== MRPL23 Large ribosomal subunit protein uL13m, Saccharomyces cerevisiae [Q12487] ==

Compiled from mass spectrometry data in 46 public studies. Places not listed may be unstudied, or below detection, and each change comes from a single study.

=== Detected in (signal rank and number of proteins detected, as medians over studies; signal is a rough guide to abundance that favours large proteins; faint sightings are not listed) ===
- cultured cells | #1900 of 3800 (36 studies, middle half 1500 to 2400)

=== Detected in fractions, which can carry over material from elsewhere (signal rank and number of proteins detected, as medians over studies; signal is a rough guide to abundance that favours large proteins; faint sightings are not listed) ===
- cultured cells, mitochondria | #380 of 2600 (5 studies, 220 to 480)
- cultured cells, 3,000 g pellet | #760 of 3900 (1 study)
- cultured cells, 1,000 g pellet | #850 of 3900 (1 study)

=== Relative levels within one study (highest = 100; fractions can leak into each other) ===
- fractions of cultured cells: 3,000 g pellet 100, 1,000 g pellet 84, 6,000 g pellet 28

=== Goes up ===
- ethanol vs glucose as carbon source, wild type [Saccharomyces cerevisiae cells]: 2.6× (n=4)
- oleate vs glucose as carbon source [whole cells of Saccharomyces cerevisiae strain BY4741]: 1.9× (n=4)

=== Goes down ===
- nitrogen limitation (C/N 30) vs carbon limitation [Saccharomyces cerevisiae chemostat cultures at dilution rate 0.2 per hour]: 1.6× (n=2)
- nitrogen limitation (C/N 50) vs carbon limitation [Saccharomyces cerevisiae chemostat cultures at dilution rate 0.2 per hour]: 2.3× (n=2)
- 10 h vs 0 h in sporulation medium [diploid SK1 budding yeast cells]: 1.7× (n=3)

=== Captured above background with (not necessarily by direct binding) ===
- HA-PUB1 WT pull-down vs background control pull-down [anti-HA pull-downs from Saccharomyces cerevisiae cell lysates]: 17× (n=5)
- HA-PUB1 mutant N pull-down vs background control pull-down [anti-HA pull-downs from Saccharomyces cerevisiae cell lysates]: 5.1× (n=5)
- FLAG-tagged Jlp2 pull-down vs HA-tagged Jlp2 control [anti-FLAG pull-downs from Saccharomyces cerevisiae cells]: 13× (n=4)
- Phb2-FLAG pull-down vs untagged wild-type control, LDS elution [anti-FLAG pull-downs from lysed mitochondria of Saccharomyces cerevisiae]: 3.6× (n=3)

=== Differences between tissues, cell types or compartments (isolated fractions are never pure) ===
- Elo3-isolated ER membranes vs whole cell lysate [Saccharomyces cerevisiae cells expressing Elo3 bait grown in SCD complete medium]: 3.5× higher (n=3)
- Rtn1-isolated ER membranes vs whole cell lysate [Saccharomyces cerevisiae cells expressing Rtn1 bait grown in SCD complete medium]: 3.5× higher (n=3)